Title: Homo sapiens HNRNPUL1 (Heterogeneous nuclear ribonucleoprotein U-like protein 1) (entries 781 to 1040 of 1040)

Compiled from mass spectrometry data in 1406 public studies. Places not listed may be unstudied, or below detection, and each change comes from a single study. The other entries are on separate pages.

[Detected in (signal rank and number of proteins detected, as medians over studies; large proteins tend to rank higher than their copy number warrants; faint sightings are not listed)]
• esophageal epithelium: no. 1500 of 2500 (1 study)
• muscle-tendon tissue: no. 1700 of 3000 (1 study)
• CA1 region of hippocampus: no. 2200 of 5300 (1 study)
• colon submucosa/wall: no. 1700 of 3000 (1 study)
• WI-38 cells: no. 1500 of 2500 (1 study)
• white matter: no. 2300 of 5200 (2 studies)
• left ventricle: no. 2400 of 5600 (4 studies, 1700 to 2600)
• LN-18 cells: no. 1500 of 2300 (1 study)
• soleus muscle: no. 2300 of 4700 (2 studies, 2000 to 2500)
• femoral artery: no. 2000 of 3600 (1 study)
• meninges: no. 1900 of 3100 (1 study)
• olfactory bulb: no. 1900 of 3000 (2 studies, 1600 to 2100)
• kidney tubules: no. 2400 of 5000 (1 study)
• Purkinje cells: no. 2000 of 3400 (1 study)
• hippocampus: no. 2200 of 4200 (3 studies, 1900 to 2200)
• bile duct: no. 2400 of 4600 (1 study)
• iris: no. 1900 of 2800 (1 study)
• right ventricle myocardium: no. 1800 of 2600 (1 study)
• entorhinal cortex: no. 2600 of 4800 (1 study)
• carotid atherosclerotic plaque: no. 2500 of 4400 (1 study)
• H1975 cells: no. 2100 of 3000 (1 study)
• skeletal muscle: no. 2500 of 4400 (4 studies, 1600 to 2900)
• interventricular septum: no. 2800 of 5400 (1 study)
• cerebral cortex: no. 2800 of 5500 (4 studies, 1600 to 3700)
• HFF cells infected with parasites (Toxoplasma gondii with Homo sapiens): no. 2500 of 4000 (1 study)
• myocardium: no. 3100 of 6000 (1 study)
• brainstem: no. 2700 of 4000 (1 study)
• temporal cortex: no. 3300 of 5300 (1 study)
• germinal vesicle oocytes: no. 3600 of 6000 (1 study)
• sperm: no. 3400 of 5000 (3 studies, 1300 to 3700)
• blastocyst: no. 3700 of 5800 (1 study)

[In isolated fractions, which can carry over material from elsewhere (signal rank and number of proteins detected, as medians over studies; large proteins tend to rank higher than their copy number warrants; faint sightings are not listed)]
• H1299 cells, nuclear inclusions: no. 29 of 3300 (1 study)
• Huh7 cells, nucleus: no. 100 of 4200 (1 study)
• HEK293 cells, polysome fractions 11-20: no. 98 of 2300 (1 study)
• fibroblasts, nucleus (Homo sapiens with Murine respirovirus): no. 190 of 6600 (1 study)
• fibroblasts, nucleus: no. 210 of 6600 (1 study)
• HEK293 cells, polysome fractions 9-10: no. 150 of 2900 (1 study)
• naive pluripotent stem cells, chromatin: no. 210 of 5600 (1 study)
• RPE1 cells, DNA-protein cross-links: no. 150 of 2200 (1 study)
• HEK293F cells, nucleus: no. 250 of 5100 (1 study)
• HEK293T cells, FUS droplets: no. 200 of 2400 (1 study)
• HAP1 cells, nucleus: no. 210 of 2400 (1 study)
• cerebral cortex, sarkosyl-insoluble fraction: no. 180 of 1800 (1 study)
• K562 cells, NP-40-soluble fraction: no. 320 of 5400 (1 study)
• SU-DHL-5 cells, chromatin: no. 260 of 3400 (1 study)
• BV-173 cells, cell surface: no. 230 of 2500 (1 study)
• mammary epithelial cells, ribosomes: no. 140 of 880 (1 study)
• U2OS cells, chromatin: no. 290 of 3600 (2 studies, 190 to 390)
• HEK293 cells, exported nanoparticle-condensate complexes: no. 240 of 2500 (1 study)
• Huh7 cells, cytoplasm: no. 390 of 5700 (1 study)
• HL-60 cells, nucleus: no. 200 of 1300 (1 study)
• rhabdomyosarcoma cells, membranes: no. 380 of 4500 (1 study)
• MDS-L cells, nucleus: no. 280 of 2400 (1 study)
• engineered vascular tissue, ECM-enriched extract (guanidine): no. 540 of 7800 (1 study)
• MDA-MB-231 cells, membranes: no. 450 of 4300 (1 study)
• angular gyrus, sarkosyl-insoluble fraction: no. 610 of 7500 (1 study)
• MDA-MB-231 cells, nucleus: no. 480 of 4600 (1 study)
• iPSC-derived cortical neurons, insoluble fraction: no. 410 of 3200 (1 study)
• NCI-H358 tumoroids, extracellular matrix extract: no. 370 of 2500 (1 study)
• SEM cells, cell surface: no. 360 of 2400 (1 study)
• EBV B lymphoblastoid cells, cell surface: no. 390 of 2700 (1 study)
• RS4;11 cells, cell surface: no. 400 of 2600 (1 study)
• HEK293T cells, microsomes: no. 630 of 6400 (1 study)
• A549 cells, nucleus: no. 310 of 1500 (1 study)
• Huh7 cells, polysomes: no. 250 of 990 (1 study)
• Huh7 cells, polysomes (Homo sapiens with Poliovirus): no. 260 of 990 (1 study)
• HEK293 cells, nucleoplasm: no. 510 of 3700 (2 studies, 430 to 590)
• SiHa cells, cytoplasm: no. 390 of 2200 (1 study)
• Jurkat cells, nucleus: no. 380 of 1900 (1 study)
• HEK293 cells, soluble fraction: no. 580 of 4300 (1 study)
• SUP-B15 cells, cell surface: no. 450 of 2300 (1 study)
• HEK293T cells, gel filtration complex fractions: no. 370 of 1500 (1 study)
• fetal cortex cerebroids, soluble ECM fraction: no. 500 of 2800 (1 study)
• coronary artery endothelial cells, nucleus: no. 320 of 1200 (1 study)
• frontal cortex, sarkosyl-insoluble fraction: no. 440 of 2100 (1 study)
• HCT116 cells, nucleus: no. 530 of 3100 (4 studies, 300 to 790)
• brain, sarkosyl-insoluble fraction: no. 480 of 2500 (1 study)
• BEL-1 cells, cell surface: no. 470 of 2300 (1 study)
• ARH-77 cells, cell surface: no. 490 of 2500 (1 study)
• engineered vascular tissue, soluble extract: no. 890 of 8100 (1 study)
• HEK293 cells, cytosol: no. 470 of 2200 (2 studies, 250 to 680)
• COLO 205 cells, extracellular vesicles: no. 460 of 2100 (1 study)
• KBM-7 cells, chromatin: no. 580 of 3200 (1 study)
• L363 cells, cell surface: no. 560 of 3000 (1 study)
• REH cells, nucleus: no. 380 of 1400 (1 study)
• MEG-01 cells, secretome: no. 500 of 2300 (1 study)
• RPMI 8226 cells, cell surface: no. 600 of 3400 (1 study)
• HNSCC cell lines, culture medium: no. 570 of 3000 (1 study)
• U2OS cells, nucleus: no. 510 of 2300 (2 studies, 430 to 580)
• KG-1a cells, SMA-resistant membranes: no. 550 of 2700 (1 study)
• HBEC34-KT cells, culture medium: no. 770 of 5000 (1 study)
• HCT116 cells, cytoplasm: no. 600 of 3000 (2 studies, 520 to 680)
• RPE1 cells, chromatin: no. 750 of 4600 (1 study)
• AMO-1 cells, cell surface: no. 560 of 2600 (3 studies, 540 to 700)
• MHCCLM3 cells, extracellular vesicles: no. 430 of 1500 (1 study)
• REH cells, cell surface: no. 540 of 2300 (1 study)
• cerebral cortex, microvessels: no. 880 of 6100 (1 study)
• MIHA cells, extracellular vesicles: no. 480 of 1800 (1 study)
• TOM-1 cells, cell surface: no. 550 of 2300 (1 study)
• fetal cortex cerebroids, cellular CHAPS-soluble fraction: no. 600 of 2700 (1 study)
• HEK293 cells, chromatin: no. 770 of 4500 (1 study)
• primary NK cells, extracellular vesicles: no. 480 of 1700 (1 study)
• 16HBE14o- cells, microvesicles: no. 720 of 3800 (1 study)
• retina, lysis buffer extract: no. 790 of 4400 (1 study)
• HCT116 cells, culture medium: no. 600 of 2400 (1 study)
• pancreatic cancer cell lines, culture medium: no. 810 of 4100 (1 study)
• MCF7 cells, extracellular vesicles: no. 650 of 2600 (1 study)
• KOPN-8 cells, cell surface: no. 590 of 2100 (1 study)
• LS1034 cells, culture medium: no. 1000 of 5700 (1 study)
• IMR-90 cells, soluble fraction: no. 1100 of 7100 (1 study)
• C-33 A cells, cytoplasm: no. 640 of 2300 (1 study)
• virions (Zaire ebolavirus with Homo sapiens): no. 770 of 3300 (1 study)
• BEAS-2B cells, nucleus: no. 810 of 3600 (1 study)
• MM.1S cells, cell surface: no. 740 of 2900 (1 study)
• BxPC-3 cells, culture medium: no. 710 of 2600 (1 study)
• colorectal cancer cell lines, culture medium: no. 900 of 4100 (1 study)
• Jurkat cells, extracellular vesicles: no. 850 of 3600 (1 study)
• lung cancer cell lines, culture medium: no. 910 of 4100 (1 study)
• BLaER1 cells, chromatin: no. 990 of 4800 (1 study)
• brain microvascular endothelial cells, extracellular vesicles: no. 770 of 2900 (1 study)
• cancer-associated fibroblasts, culture medium: no. 920 of 4100 (1 study)
• NCI-H358 cells in decellularized lung scaffold, extracellular matrix extract (Homo sapiens with Rattus norvegicus): no. 780 of 3000 (1 study)
• glioblastoma cells, mitochondria-associated membranes: no. 1300 of 7500 (1 study)
• fetal cortex cerebroids, insoluble extracellular matrix fraction: no. 750 of 2500 (1 study)
• HEK293 cells, Sarkosyl-soluble fraction: no. 910 of 3300 (1 study)
• hippocampus, RIPA buffer extract: no. 1000 of 4200 (1 study)
• HUVEC, culture medium: no. 920 of 3100 (1 study)
• iPSC-derived cardiac fibroblast matrix, decellularized extracellular matrix: no. 1300 of 5700 (1 study)
• fibroblasts, cytosol: no. 1300 of 6100 (1 study)
• foreskin fibroblasts, cytoplasm: no. 1300 of 5900 (1 study)
• HCT116 cells, membranes: no. 1100 of 3800 (1 study)
• HEK293F cells, cytoplasm: no. 1300 of 5700 (1 study)
• retina, RIPA buffer extract: no. 1300 of 4600 (1 study)
• HEK293 cells, mitochondria: no. 1600 of 7000 (2 studies, 1400 to 1800)
• fibroblasts, cytosol (Homo sapiens with Murine respirovirus): no. 1600 of 5900 (1 study)
• A549 cells, early endosomes (Homo sapiens with Influenza A virus): no. 1900 of 7400 (1 study)
• IMR-90 cells, insoluble fraction: no. 2000 of 7300 (1 study)

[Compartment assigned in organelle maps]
• nucleus: U2OS cells, NCI-H1568 cells, NCI-H1975 cells, NCI-H2009 cells, NCI-H727 cells, liver, HEK293 cells, SGBS adipocytes, THP-1 cells, CFBE41o- cells
• high-density nucleosol, including ribosome: HCC827 cells, MCF7 cells, NCI-H322 cells, U251 cells

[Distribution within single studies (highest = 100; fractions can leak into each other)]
• BV-173 cells cell surface 100, SEM cells cell surface 61, RS4;11 cells cell surface 55, EBV B lymphoblastoid cells cell surface 52, down to KOPN-8 cells cell surface 24
• MV4-11 cells 100, MOLM-13 cells 95, KG-1a cells 85, EOL-1 cells 81, down to SIG-M5 cells 41
• RPMI-7951 cells 100, A375 cells 75, G-361 cells 69, SK-MEL-1 cells 50, down to SH-4 cells 34
• COR-L24 cells 100, SU.86.86 cells 93, TT cells 72, KYSE-270 cells 49
• SK-BR-3 cells membranes 100, PNT2 cells membranes 77, Caco-2 cells membranes 19
• fractions of trophectoderm stem cells: whole 100, nanovesicles 57
• stromal vascular fraction 100, white adipose tissue 60, adipocytes 40
• SK-MEL-147 cells 100, K562 cells 95, A431 cells 85, NCI-H2030 cells 84, down to NCI-H1975 cells 36
• HPAC cells 100, Panc 10.05 cells 58, AsPC-1 cells 45, MIA PaCa-2 cells 44, down to SW1990 cells 30
• A549 cells 100, HEK293 cells 33, Jurkat cells 30, LNCaP cells 26, down to K562 cells 8
• Huh7 cells 100, HLE cells 99, Hep3B cells 98, HLF cells 92, down to PH5CM-LTb1 cells 34
• NCI-H23 cells culture medium 100, NCI-H1437 cells culture medium 54, NCI-H1975 cells culture medium 33
• GIN28 cells membranes 100, GIN31 cells membranes 68, astrocytes membranes 33, GIN8 cells membranes 21
• PANC-1 cells 100, PANC-1 and stellate cell co-culture 91, pancreatic stellate cells 24
• KURAMOCHI cells 100, CaOV3 cells 65, IGROV1 cells 55, A2780 cells 54, down to NIH:OVCAR-3 cells 29
• fractions of HEK293T cells: microsomes 100, whole 45, REEP5-positive ER membrane vesicles 34
• fractions of HEK293T cells: microsomes 100, SEC61b-positive ER membrane vesicles 43, whole 42
• fractions of MDA-MB-231 cells: small extracellular vesicles 100, blebbisomes 53, large extracellular vesicles 26, motile vesicles 23

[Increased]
• triple-negative breast tumor vs matched adjacent non-tumor tissue, in surgically resected breast tissue from patients with triple-negative breast cancer: 2-fold (n=9)
• MRPS27 knockout vs wild type, in human HEK293 cells: 2-fold (n=4)
• MRPS31 knockout vs wild type, in human HEK293 cells: 2.2-fold (n=4)
• hypoxia (1% O2, 1 week) vs normoxia (21% O2), in human HEK293 wild-type cells: 1.6-fold (n=3)
• poliovirus (3 h) vs mock, in polysomes isolated from human Huh7 cells: 1.7-fold (n=3)
• poliovirus (4 h) vs mock, in polysomes isolated from human Huh7 cells: 1.9-fold (n=3)
• day 4 vs day 0 of neuronal differentiation, in H9 human embryonic stem cells differentiating into induced neurons by NGN2 induction: 1.4-fold (n=2)
• day 6 vs day 0 of neuronal differentiation, in H9 human embryonic stem cells differentiating into induced neurons by NGN2 induction: 1.4-fold (n=2)
• day 8 vs day 0 of neuronal differentiation, in H9 human embryonic stem cells differentiating into induced neurons by NGN2 induction: 1.5-fold (n=2)
• day 10 vs day 0 of neuronal differentiation, in H9 human embryonic stem cells differentiating into induced neurons by NGN2 induction: 1.6-fold (n=2)
• day 12 vs day 0 of neuronal differentiation, in H9 human embryonic stem cells differentiating into induced neurons by NGN2 induction: 1.5-fold (n=2)
• iPSC 201B7 vs parental dermal fibroblasts, in human induced pluripotent stem cells 201B7 vs human dermal fibroblasts HDF1388 in culture: 1.8-fold (n=3)
• Crohn's disease vs healthy control, in intestinal biopsies (ileum or colon) from newly diagnosed, treatment-naive patients and healthy controls: 1.5-fold (n=67)
• JC polyomavirus infection (day 14) vs mock infection, in small extracellular vesicles from the supernatant of human iPSC-derived astrocytes: 3.5-fold (n=4)
• JC polyomavirus infection (day 21) vs mock infection, in small extracellular vesicles from the supernatant of human iPSC-derived astrocytes: 6.4-fold (n=4)
• JC polyomavirus infection (day 28) vs mock infection, in small extracellular vesicles from the supernatant of human iPSC-derived astrocytes: 12-fold (n=4)
• polyomavirus BK nephropathy vs stable graft function control, in formalin-fixed paraffin-embedded kidney transplant biopsies from patients: quantified only in BK nephropathy (n=5, technical repeats)
• hepatocellular carcinoma tumor vs adjacent non-tumor tissue, in liver tissue from patients with hepatocellular carcinoma: 2-fold (n=124)
• lymphocyte-rich hepatocellular carcinoma vs adjacent normal tissue, in formalin-fixed paraffin-embedded liver tissue from patients with hepatocellular carcinoma: 1.7-fold (n=13)
• severe alcohol-related hepatitis vs healthy liver, in RIPA-soluble protein fraction of human liver tissue: 2.3-fold (n=11)
• alcohol-related cirrhosis vs healthy liver, in RIPA-soluble protein fraction of human liver tissue: 2.5-fold (n=11)
• lung adenocarcinoma vs matched adjacent normal lung, in surgically resected lung tissue from lung adenocarcinoma patients: 2.3-fold (n=22)
• 100 nM crenolanib vs DMSO control, in extracellular vesicles secreted by human MOLM-14 acute myeloid leukemia cells: 1.4-fold (n=3)
• 5 uM brequinar (7 days) vs DMSO, in human PaTu-8902 pancreatic cancer cells: 1.4-fold (n=3)
• synovial sarcoma vs undifferentiated pleomorphic sarcoma, in formalin-fixed paraffin-embedded soft tissue sarcoma tumours from patients: 1.9-fold (n=8)
• periprosthetic joint infection vs non-infectious arthroplasty failure, in sonicate fluid from arthroplasty components removed at revision surgery from people: 1.8-fold (n=24)
• oxaliplatin vs untreated, both with scramble siRNA, in human SW620 colorectal cancer cells: 1.7-fold (n=3)
• oxaliplatin vs untreated, both with OGT knockdown, in human SW620 colorectal cancer cells: 1.5-fold (n=3)
• Sertoli cell only syndrome vs obstructive azoospermia with normal spermatogenesis, in formalin-fixed paraffin-embedded testis biopsies from men with azoospermia: 2-fold (n=9)
• H2O2 (60 min) vs untreated, in chromatin fraction of human U2OS cells: 1.5-fold (n=4)
• TNF plus Smac mimetic plus IDN-6556 (7 h) vs untreated, in culture supernatant of human U937 cells: 2.1-fold (n=4)

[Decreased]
• EBV infection (2 days) vs uninfected, in primary B cells isolated from human peripheral blood and cultured: 1.3-fold (n=3)
• EBV infection (4 days) vs uninfected, in primary B cells isolated from human peripheral blood and cultured: 1.7-fold (n=3)
• EBV infection (7 days) vs uninfected, in primary B cells isolated from human peripheral blood and cultured: 1.5-fold (n=3)
• EBV infection (14 days) vs uninfected, in primary B cells isolated from human peripheral blood and cultured: 1.4-fold (n=3)
• EBV infection (28 days) vs uninfected, in primary B cells isolated from human peripheral blood and cultured: 1.3-fold (n=3)
• adipogenic differentiation (14 days) vs undifferentiated, in human bone marrow-derived mesenchymal stromal cells expanded in culture: 1.8-fold (n=5)
• leader vs follower subpopulation, in conditioned medium of human H1299 leader subpopulation cells vs conditioned medium of human H1299 follower subpopulation cells: 2.5-fold (n=4)
• CSC-enriched spheroids in serum-free 3D culture vs adherent parental cells in serum-containing medium, in human HCT116 colorectal cancer cells: 1.7-fold (n=3)
• TSPAN2 overexpression vs CD63 overexpression, in extracellular vesicles from human HEK-293T cells: 1.6-fold (n=3)
• day 12 of hepatogenic differentiation vs day 0 undifferentiated, in human induced pluripotent stem cells undergoing hepatogenic differentiation: 1.8-fold (n=4)
• day 12 of HC3X differentiation vs day 0 undifferentiated, in human induced pluripotent stem cells undergoing hepatogenic differentiation: 2.5-fold (n=4)
• miR-940 overexpression vs control pre-miR transfection, in human HT-1080 fibrosarcoma cells: 1.7-fold (n=4)
• ionizing radiation-induced senescence vs proliferating cells, in human hTERT RPE-1 retinal pigment epithelial cells: 1.5-fold (n=4)
• induced hepatocytes vs iPSCs, both control, in induced hepatocytes differentiated from human iPSCs in culture vs human induced pluripotent stem cells: 1.7-fold (n=5)
• day 40 neurons vs undifferentiated iPSCs, in human iPSC-derived NGN2-induced glial-free excitatory neurons (igNeurons) differentiated from iPSCs: 3.5-fold (n=3)
• day 13 of differentiation vs day 0 iPSCs, in human Ff-I01 iPSCs differentiated into hepatocyte-like cells in 2D culture: 1.8-fold (n=3)
• day 17 of differentiation vs day 0 iPSCs, in human Ff-I01 iPSCs differentiated into hepatocyte-like cells in 2D culture: 2.3-fold (n=2)
• day 21 of differentiation vs day 0 iPSCs, in human Ff-I01 iPSCs differentiated into hepatocyte-like cells in 2D culture: 2.4-fold (n=3)
• day 34 vs day 22 of differentiation, in kidney organoids differentiated from human induced pluripotent stem cells: 2.6-fold (n=3)
• LNCaP prostate cancer cells vs benign RWPE-1 cells, both in MEM, in human LNCaP prostate cancer cells vs human RWPE-1 benign prostate epithelial cells: 2-fold (n=3)
• palbociclib (7 days) vs DMSO, in serum-containing medium, in human MDA-MB-231 breast cancer cells: 1.6-fold (n=2)
• palbociclib (7 days) vs DMSO, serum-free medium for the last 24 h, in human MDA-MB-231 breast cancer cells: 1.5-fold (n=3)
• radioresistant vs parental (radiosensitive), in human MDA-MB-231 triple-negative breast cancer cells: 1.8-fold (n=3)
• CPYPP (10 µM, 24 h) vs untreated, in human MDA-MB-435 cells: 1.8-fold (n=2)
• formalin-fixed paraffin-embedded vs fresh frozen preservation, in WHO grade I meningioma tumour tissue from patients: 1.7-fold (n=8)
• PC3 prostate cancer cells vs benign RWPE-1 cells, both in MEM, in human PC3 prostate cancer cells vs human RWPE-1 benign prostate epithelial cells: 1.8-fold (n=3)
• STAU1 knockdown vs control, in human RD embryonal rhabdomyosarcoma cells: 1.6-fold (n=3)
• palbociclib alone (enlarged) vs palbociclib plus Torin1 for 6 days, in human RPE1 cells arrested in G1 with palbociclib: 1.5-fold (n=3)
• enlarged cells vs contact-inhibited cells, both in palbociclib for 6 days, in human RPE1 cells arrested in G1 with palbociclib: 1.4-fold (n=3)
• ST8Sia2 siRNA silencing vs transfection reagent alone, both infected with T. cruzi, in human SH-SY5Y neuroblastoma cells infected with Trypanosoma cruzi: 1.6-fold (n=3)
• retinoic acid in 3% FBS for 6 days vs undifferentiated, in human SH-SY5Y neuroblastoma cells: 1.6-fold (n=3)
• 7 days after wounding vs 1 day after wounding, in full-thickness skin biopsies from leg wounds of healthy older adults: 1.3-fold (n=14)
• chronic vs acute stimulation at day 8, in in vitro stimulated primary human T cells: 1.5-fold (n=3)
• TNF plus cycloheximide (4 h) vs before treatment, in culture supernatant of human THP-1 cells: 2.4-fold (n=4)
• TNF plus cycloheximide (24 h) vs before treatment, in culture supernatant of human THP-1 cells: 3.3-fold (n=4)

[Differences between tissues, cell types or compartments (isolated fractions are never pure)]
• late vs early endosomes, infected without amphotericin B, in Homo sapiens A549 cells: 2.1-fold lower (n=3)
• primary adipocytes vs stromal vascular fraction, in Homo sapiens: 2.4-fold lower (n=7)
• isolated cerebral vessels vs bulk cortical tissue, in cortical brain tissue of healthy adult humans: 3.6-fold higher (n=4)
• nucleus vs cytoplasm in mock-infected cells, in Homo sapiens cultured cells: 2.5-fold higher (n=4)
• exomeres vs extracellular vesicle pellet, 2D culture, in conditioned medium of human DiFi colorectal cancer cells: 3.5-fold lower (n=3)
• supermeres vs extracellular vesicle pellet, 2D culture, in conditioned medium of human DiFi colorectal cancer cells: 6.8-fold lower (n=3)
• epithelium overlying fibroblastic foci vs IPF alveoli, in laser-capture microdissected formalin-fixed lung tissue from humans: 2.2-fold higher (n=11)
• fibroblastic foci vs IPF alveoli, in laser-capture microdissected formalin-fixed lung tissue from humans: 2.5-fold higher (n=12)
• nuclear vs cytoplasmic fraction, mock-infected, in Homo sapiens foreskin fibroblasts: 1.7-fold lower (n=3)
• nuclear fraction vs cytoplasmic fraction, in Homo sapiens HEK293F cells: 8.3-fold higher (n=4)
• microsomes vs cell lysate, in human HEK293T cells expressing cleavable epitope-tagged REEP5: 2-fold higher (n=3)
• microsomes vs cell lysate, in human HEK293T cells expressing cleavable epitope-tagged SEC61b: 2.3-fold higher (n=3)
• HLE cells vs PH5CH hepatocytes, in Homo sapiens: 1.8-fold higher (n=3)
• HT-29 cells vs iPSCs, in Homo sapiens: 1.6-fold higher (n=3)
• Huh-7 Lunet hepatoma cells vs HEK293 cells, in Homo sapiens: 3.2-fold higher (n=4)
• HUVECs vs iPSCs, in Homo sapiens: 1.7-fold lower (n=3)
• neurites vs somata, wild-type ZNF804A, in Homo sapiens iPSC-derived cortical neurons: 2.1-fold lower (n=5)
• KURAMOCHI vs OVSAHO cells, in Homo sapiens: 2.7-fold higher (n=6)
• KURAMOCHI vs NIHOVCAR3 cells, in Homo sapiens: 3.4-fold higher (n=6)
• KURAMOCHI vs CAOV3 cells, in Homo sapiens: 1.5-fold higher (n=6)
• CD44-negative GLAST-negative oligodendrocyte-like cells vs CD44-positive GLAST-positive astrocyte-like cells, in sorted cells of the IDH1-mutant astrocytoma-derived line LGG275 after growth factor withdrawal: 1.7-fold higher (n=3)
• MoVes vs small EVs, in extracellular vesicles from human MDA-MB-231 breast cancer cells: 4.1-fold lower (n=3)
• nucleus vs whole cell input, in human neural stem cells: 1.6-fold higher (n=4)
• nucleus vs cytosol, in human neural stem cells: 1.6-fold higher (n=4)
• stroma vs tumor epithelium, in Homo sapiens: 3.1-fold lower (n=15)
• SCC-25 cells vs HSC-6 cells, in Homo sapiens: 2.1-fold higher (n=3)
• small extracellular vesicles vs cell lysate, in human SW480 colorectal cancer cells: quantified only in SW480 lysate (n=3)
• small membrane-bound remnants vs cell lysate, in human SW620 colorectal cancer cells: quantified only in SW620 lysate (n=3)

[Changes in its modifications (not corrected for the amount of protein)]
• K440 ubiquitination (diGly remnant on lysine) (Q9BUJ2): CCNF knockout vs wild type, in human SH-SY5Y cells: 1.6-fold lower (n=4)
• K448 acetylation (Q9BUJ2): MS-275 (3 µM, 6 h) vs untreated, in human HAP1 cells: 1.3-fold higher (n=3)
• K607 acetylation (Q9BUJ2): MS-275 (3 µM, 24 h) vs untreated, in human HAP1 cells: 1.5-fold lower (n=3)
• S194 phosphorylation (Q9BUJ2): 500 nM HSND80 (24 h) vs DMSO, in human MDA-MB-231 breast cancer cells: 1.9-fold higher (n=4)
• S194 phosphorylation (Q9BUJ2): cisplatin for 24 h vs untreated, V5-CT45 cells, in human OVCAR5 ovarian cancer cells: 1.9-fold higher (n=4)
• S512 phosphorylation (Q9BUJ2): cisplatin for 24 h vs untreated, V5-CT45 cells, in human OVCAR5 ovarian cancer cells: 1.9-fold lower (n=4)
• S662 phosphorylation (Q9BUJ2): DYRK1A(WT)-SFB overexpression vs parental, in human RPE-1 retinal pigment epithelial cells: 1.8-fold lower (n=4)
• T209 phosphorylation (Q9BUJ2): 4 days vs 0 min of differentiation, in human pluripotent stem cells differentiating into cerebral organoids: 1.9-fold lower (n=4)
• Y510 phosphotyrosine (Q9BUJ2): ETC-159 (56 h) vs vehicle, in orthotopic xenograft tumours of human HPAF-II pancreatic cancer cells in NSG mice: 1.5-fold lower (n=5)